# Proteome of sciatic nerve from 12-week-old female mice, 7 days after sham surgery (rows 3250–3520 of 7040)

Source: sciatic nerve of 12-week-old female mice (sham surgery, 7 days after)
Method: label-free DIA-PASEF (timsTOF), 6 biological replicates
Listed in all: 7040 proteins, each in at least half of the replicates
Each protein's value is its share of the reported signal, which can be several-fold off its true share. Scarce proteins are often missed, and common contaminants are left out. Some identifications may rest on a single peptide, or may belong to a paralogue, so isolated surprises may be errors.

gene	protein	share (ppm)
Gan	Gigaxonin	31
Cd14	Monocyte differentiation antigen CD14	31
Dtx3l	E3 ubiquitin-protein ligase DTX3L	31
Rab24	Ras-related protein Rab-24	31
Mxra8	Matrix remodeling-associated protein 8	31
Aup1	Lipid droplet-regulating VLDL assembly factor AUP1	31
Myoc	Myocilin	31
Scara5	Scavenger receptor class A member 5	31
Rnf14	E3 ubiquitin-protein ligase RNF14	31
Itsn1	Intersectin-1	31
Akt3	RAC-gamma serine/threonine-protein kinase	31
P2rx4	P2X purinoceptor 4	31
Ascc3	Activating signal cointegrator 1 complex subunit 3	31
Nasp	Nuclear autoantigenic sperm protein	31
Msln	Mesothelin	31
Padi2	Protein-arginine deiminase type-2	31
Cd163	Scavenger receptor cysteine-rich type 1 protein M130	31
Rela	Transcription factor p65	31
Arhgap19	Rho GTPase-activating protein 19	31
H2-DMa	Class II histocompatibility antigen, M alpha chain	31
Htatip2	Protein HTATIP2	31
Stk10	Serine/threonine-protein kinase 10	31
Nexn	Nexilin	31
Tesc	Calcineurin B homologous protein 3	31
Tmem115	Transmembrane protein 115	31
Cmtm6	CKLF-like MARVEL transmembrane domain-containing protein 6	31
Samd9l	Sterile alpha motif domain-containing protein 9-like	31
Hsdl1	Inactive hydroxysteroid dehydrogenase-like protein 1	31
Crbn	Protein cereblon	31
Gspt2	Eukaryotic peptide chain release factor GTP-binding subunit ERF3B	31
Nr3c1	Glucocorticoid receptor	31
Tcerg1	Transcription elongation regulator 1	31
Ergic3	Endoplasmic reticulum-Golgi intermediate compartment protein 3	31
Vps33b	Vacuolar protein sorting-associated protein 33B	31
Ccdc9	Coiled-coil domain-containing protein 9	31
Aldh3b2/Aldh3b3	Aldehyde dehydrogenase family 3 member B2	31
Prrc2c	Protein PRRC2C	31
Mcm2	DNA replication licensing factor MCM2	30
Cdc42bpa	Serine/threonine-protein kinase MRCK alpha	30
Iqsec1	IQ motif and SEC7 domain-containing protein 1	30
Ndufb4	NADH dehydrogenase [ubiquinone] 1 beta subcomplex subunit 4	30
S100a1	Protein S100-A1	30
Gnpda1/Gnpda2	Glucosamine-6-phosphate deaminase 1	30
Ndufb7	NADH dehydrogenase [ubiquinone] 1 beta subcomplex subunit 7	30
Gmfg	Glia maturation factor gamma	30
Epm2aip1	EPM2A-interacting protein 1	30
Srsf9	Serine/arginine-rich splicing factor 9	30
Kpna2	Importin subunit alpha-1	30
Tra2a	Transformer-2 protein homolog alpha	30
Slc12a4	Solute carrier family 12 member 4	30
Lss	Lanosterol synthase	30
Kcna2	Potassium voltage-gated channel subfamily A member 2	30
Nfib	Nuclear factor 1 B-type	30
U2surp	U2 snRNP-associated SURP motif-containing protein	30
Ank1	Ankyrin-1	30
Nras	GTPase NRas	30
Pctp	Phosphatidylcholine transfer protein	30
Pdcl3	Phosducin-like protein 3	30
Pcbd2	Pterin-4-alpha-carbinolamine dehydratase 2	30
Olfml3	Olfactomedin-like protein 3	30
Fxyd2	Sodium/potassium-transporting ATPase subunit gamma	30
Ubash3b	Ubiquitin-associated and SH3 domain-containing protein B	30
Sf3a2	Splicing factor 3A subunit 2	30
Ppm1e	Protein phosphatase 1E	30
Hbs1l	HBS1-like protein	30
Herc4	Probable E3 ubiquitin-protein ligase HERC4	30
Ilvbl	2-hydroxyacyl-CoA lyase 2	30
Calhm5	Calcium homeostasis modulator protein 5	30
Ccdc124	Coiled-coil domain-containing protein 124	30
Esam	Endothelial cell-selective adhesion molecule	30
Rasa3	Ras GTPase-activating protein 3	30
Entpd5	Ectonucleoside triphosphate diphosphohydrolase 5	30
Selenoo	Protein adenylyltransferase SelO, mitochondrial	30
Ppp6r3	Serine/threonine-protein phosphatase 6 regulatory subunit 3	30
Folh1/Naalad2	Glutamate carboxypeptidase 2	30
Rbp4	Retinol-binding protein 4	30
Plbd1	Phospholipase B-like 1	30
Mavs	Mitochondrial antiviral-signaling protein	30
Soga3		30
Dnajc9	DnaJ homolog subfamily C member 9	30
Acox3	Peroxisomal acyl-coenzyme A oxidase 3	30
Wdr44	WD repeat-containing protein 44	30
Ptges2	Prostaglandin E synthase 2	30
Loxl1	Lysyl oxidase homolog 1	30
Fen1	Flap endonuclease 1	30
Fa2h	Fatty acid 2-hydroxylase	30
Nup155	Nuclear pore complex protein Nup155	30
Washc2	WASH complex subunit 2	30
Timm10	Mitochondrial import inner membrane translocase subunit Tim10	30
Pdpk1	3-phosphoinositide-dependent protein kinase 1	30
Itgb5	Integrin beta-5	30
Wfs1	Wolframin	30
Eps8	Epidermal growth factor receptor kinase substrate 8	30
Ctdsp1	Carboxy-terminal domain RNA polymerase II polypeptide A small phosphatase 1	30
Ikbkg	NF-kappa-B essential modulator	30
Tmco1	Calcium load-activated calcium channel	29
Dab2ip	Disabled homolog 2-interacting protein	29
Ppp4c	Serine/threonine-protein phosphatase 4 catalytic subunit	29
Gale	UDP-glucose 4-epimerase	29
Yipf4	Protein YIPF4	29
Bpgm	Bisphosphoglycerate mutase	29
Gpcpd1	Glycerophosphocholine phosphodiesterase GPCPD1	29
Cfap36	Cilia- and flagella-associated protein 36	29
Gbp7	Guanylate-binding protein 7	29
Ubxn4	UBX domain-containing protein 4	29
Kpna6	Importin subunit alpha-7	29
Nf1	Neurofibromin	29
Wdfy2	WD repeat and FYVE domain-containing protein 2	29
Shmt1/Shmt2	Serine hydroxymethyltransferase, cytosolic	29
Zc3h14	Zinc finger CCCH domain-containing protein 14	29
Hmox1	Heme oxygenase 1	29
Mindy3	Ubiquitin carboxyl-terminal hydrolase MINDY-3	29
Celf1	CUGBP Elav-like family member 1	29
Prpf4	U4/U6 small nuclear ribonucleoprotein Prp4	29
Sf3b4	Splicing factor 3B subunit 4	29
Renbp	N-acylglucosamine 2-epimerase	29
Mbd2	Methyl-CpG-binding domain protein 2	29
Icam1	Intercellular adhesion molecule 1	29
Cpd	Carboxypeptidase D	29
Snap47	Synaptosomal-associated protein 47	29
Stard3nl	STARD3 N-terminal-like protein	29
Aspscr1	Tether containing UBX domain for GLUT4	29
Commd2	COMM domain-containing protein 2	29
Myo1f	Unconventional myosin-If	29
Rab31	Ras-related protein Rab-31	29
Nufip2	FMR1-interacting protein NUFIP2	29
Pdp1	[Pyruvate dehydrogenase [acetyl-transferring]]-phosphatase 1, mitochondrial	29
Dip2a	Disco-interacting protein 2 homolog A	29
Ccdc25	Coiled-coil domain-containing protein 25	29
Eipr1	EARP and GARP complex-interacting protein 1	29
Enah	Protein enabled homolog	29
Ppp2r5c	Serine/threonine-protein phosphatase 2A 56 kDa regulatory subunit gamma isoform	29
Afap1l2	Actin filament-associated protein 1-like 2	29
RO60	RNA-binding protein Ro60	29
Tm9sf1	Transmembrane 9 superfamily member 1	29
Slit2	Slit homolog 2 protein	29
Isca2	Iron-sulfur cluster assembly 2 homolog, mitochondrial	29
Mms19	MMS19 nucleotide excision repair protein homolog	29
Ccdc90b	Coiled-coil domain-containing protein 90B, mitochondrial	29
Shroom2	Protein Shroom2	29
Pde1c	Dual specificity calcium/calmodulin-dependent 3',5'-cyclic nucleotide phosphodiesterase 1C	29
Gcdh	Glutaryl-CoA dehydrogenase, mitochondrial	29
Llgl1	Lethal(2) giant larvae protein homolog 1	29
Akt2	RAC-beta serine/threonine-protein kinase	29
Agpat2	1-acyl-sn-glycerol-3-phosphate acyltransferase beta	29
Mblac2	Acyl-coenzyme A thioesterase MBLAC2	29
Mat1a/Mat2a	S-adenosylmethionine synthase isoform type-1	29
Nolc1	Nucleolar and coiled-body phosphoprotein 1	29
Scrib	Protein scribble homolog	29
Pitpnm2	Membrane-associated phosphatidylinositol transfer protein 2	29
Borcs5	BLOC-1-related complex subunit 5	29
Zfyve19	Abscission/NoCut checkpoint regulator	29
Tle1/Tle3/Tle4	Transducin-like enhancer protein 1	29
Sipa1	Signal-induced proliferation-associated protein 1	29
Fads1	Acyl-CoA (8-3)-desaturase	29
Tmem87a	Transmembrane protein 87A	29
Smap2	Stromal membrane-associated protein 2	29
Icam2	Intercellular adhesion molecule 2	29
Glt8d1	Glycosyltransferase 8 domain-containing protein 1	29
Ca13	Carbonic anhydrase 13	29
Gne	Bifunctional UDP-N-acetylglucosamine 2-epimerase/N-acetylmannosamine kinase	29
Deptor	DEP domain-containing mTOR-interacting protein	29
Usp39	Ubiquitin carboxyl-terminal hydrolase 39	29
Itprid2	Protein ITPRID2	29
Vps33a	Vacuolar protein sorting-associated protein 33A	29
Mrrf	Ribosome-recycling factor, mitochondrial	28
Lmcd1	LIM and cysteine-rich domains protein 1	28
Tlcd3b	Ceramide synthase	28
Cog4	Conserved oligomeric Golgi complex subunit 4	28
Frzb	Secreted frizzled-related protein 3	28
Sp100	Nuclear autoantigen Sp-100	28
Tuba8	Tubulin alpha-8 chain	28
Dcaf8	DDB1- and CUL4-associated factor 8	28
Prpf38b	Pre-mRNA-splicing factor 38B	28
Tmem160	Transmembrane protein 160	28
Smarcd2	SWI/SNF-related matrix-associated actin-dependent regulator of chromatin subfamily D member 2	28
Tfrc	Transferrin receptor protein 1	28
Ctsk	Cathepsin K	28
Rpa1	Replication protein A 70 kDa DNA-binding subunit	28
Fahd2		28
Arvcf	Splicing regulator ARVCF	28
Atp9a	Probable phospholipid-transporting ATPase IIA	28
Sirt5	NAD-dependent protein deacylase sirtuin-5, mitochondrial	28
Nfkb1	Nuclear factor NF-kappa-B p105 subunit	28
Ptk2	Focal adhesion kinase 1	28
Cand2	Cullin-associated NEDD8-dissociated protein 2	28
Wdr77	Methylosome protein WDR77	28
Gga1	ADP-ribosylation factor-binding protein GGA1	28
Bag6	Large proline-rich protein BAG6	28
Pnn	Pinin	28
Pin4	Peptidyl-prolyl cis-trans isomerase NIMA-interacting 4	28
Ndufaf3	NADH dehydrogenase [ubiquinone] 1 alpha subcomplex assembly factor 3	28
Utp11	Probable U3 small nucleolar RNA-associated protein 11	28
Kif3a	Kinesin-like protein KIF3A	28
Cbl	E3 ubiquitin-protein ligase CBL	28
Apip	Methylthioribulose-1-phosphate dehydratase	28
Tnpo2	Transportin-2	28
Lpcat1	Lysophosphatidylcholine acyltransferase 1	28
Zzef1	Zinc finger ZZ-type and EF-hand domain-containing protein 1	28
Arfgef1/Arfgef2	Brefeldin A-inhibited guanine nucleotide-exchange protein 1	28
Ranbp10	Ran-binding protein 10	28
Ube2g2	Ubiquitin-conjugating enzyme E2 G2	28
Washc5	WASH complex subunit 5	28
Plbd2	Putative phospholipase B-like 2	28
Pds5b	Sister chromatid cohesion protein PDS5 homolog B	28
Wdr37	WD repeat-containing protein 37	28
Chmp5	Charged multivesicular body protein 5	28
Cfap20	Cilia- and flagella-associated protein 20	28
Dera	Deoxyribose-phosphate aldolase	28
Gtpbp1	GTP-binding protein 1	28
Rab3gap1	Rab3 GTPase-activating protein catalytic subunit	28
Srpra	Signal recognition particle receptor subunit alpha	28
Eif2b5	Translation initiation factor eIF2B subunit epsilon	28
Amacr	Alpha-methylacyl-CoA racemase	28
Son	Protein SON	28
Abca8b	ABC-type organic anion transporter ABCA8B	28
Dlgap4	Disks large-associated protein 4	28
Tkfc	Triokinase/FMN cyclase	28
Rab9a	Ras-related protein Rab-9A	28
Bet1	BET1 homolog	28
Ggt5	Glutathione hydrolase 5 proenzyme	28
Ube2q1/Ube2q2	Ubiquitin-conjugating enzyme E2 Q1	28
Ktn1	Kinectin	28
Nup160	Nuclear pore complex protein Nup160	27
Tfam	Transcription factor A, mitochondrial	27
Reck	Reversion-inducing cysteine-rich protein with Kazal motifs	27
Alcam	CD166 antigen	27
Mrpl9	Large ribosomal subunit protein bL9m	27
Celsr2	Cadherin EGF LAG seven-pass G-type receptor 2	27
Ccar1	Cell division cycle and apoptosis regulator protein 1	27
Ptgs1	Prostaglandin G/H synthase 1	27
Micu1	Calcium uptake protein 1, mitochondrial	27
Snrpf	Small nuclear ribonucleoprotein F	27
Rhot1	Mitochondrial Rho GTPase 1	27
Dkc1	H/ACA ribonucleoprotein complex subunit DKC1	27
Ascc1	Activating signal cointegrator 1 complex subunit 1	27
Sart1	U4/U6.U5 tri-snRNP-associated protein 1	27
Dis3	Exosome complex exonuclease RRP44	27
Micos10	MICOS complex subunit Mic10	27
Mpzl1	Myelin protein zero-like protein 1	27
Dnaja4	DnaJ homolog subfamily A member 4	27
Fip1l1	Pre-mRNA 3'-end-processing factor FIP1	27
Ap3m1	AP-3 complex subunit mu-1	27
Trappc2l	Trafficking protein particle complex subunit 2-like protein	27
Ncf2	Neutrophil cytosol factor 2	27
Tial1	Nucleolysin TIAR	27
Eefsec	Selenocysteine-specific elongation factor	27
Mbnl1/Mbnl2	Muscleblind-like protein 1	27
Cog7	Conserved oligomeric Golgi complex subunit 7	27
Ppfia2	Liprin-alpha-2	27
Bola1	BolA-like protein 1	27
Serpine2	Glia-derived nexin	27
Zpr1	Zinc finger protein ZPR1	27
Trarg1	Trafficking regulator of GLUT4 1	27
Rbm17	Splicing factor 45	27
Dynlt3	Dynein light chain Tctex-type 3	27
Prcp	Lysosomal Pro-X carboxypeptidase	27
Tnnc2	Troponin C, skeletal muscle	27
Eif2b4	Translation initiation factor eIF2B subunit delta	27
Rabgap1	Rab GTPase-activating protein 1	27
Crlf3	Cytokine receptor-like factor 3	27
Inpp5d	Phosphatidylinositol 3,4,5-trisphosphate 5-phosphatase 1	27
Acap2	Arf-GAP with coiled-coil, ANK repeat and PH domain-containing protein 2	27
Gtf3c2	General transcription factor 3C polypeptide 2	27
Dpp8	Dipeptidyl peptidase 8	27
Akap2		27
Fgr/Fyn	Tyrosine-protein kinase Fgr	27
Chid1	Chitinase domain-containing protein 1	27
Lrrc8c	Volume-regulated anion channel subunit LRRC8C	27
Lpl	Lipoprotein lipase	27
Serinc1	Serine incorporator 1	27